# RNF123 (RING-type E3 ubiquitin transferase), Gallus gallus

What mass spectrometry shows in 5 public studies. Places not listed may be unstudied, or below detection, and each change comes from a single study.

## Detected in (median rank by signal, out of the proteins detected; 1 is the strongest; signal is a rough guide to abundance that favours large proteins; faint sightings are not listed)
breast muscle	#760 of 1300 (1 study)
brain	#2000 of 6300 (1 study)
DT40 cells	#2600 of 5100 (2 studies, 2600 to 2700)
bursa of Fabricius (Gallus gallus with Reticuloendotheliosis virus)	#3600 of 5600 (1 study)

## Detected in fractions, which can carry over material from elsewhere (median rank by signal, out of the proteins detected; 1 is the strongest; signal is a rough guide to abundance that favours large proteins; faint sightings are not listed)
DT40 cells, chromatin	#950 of 4200 (1 study)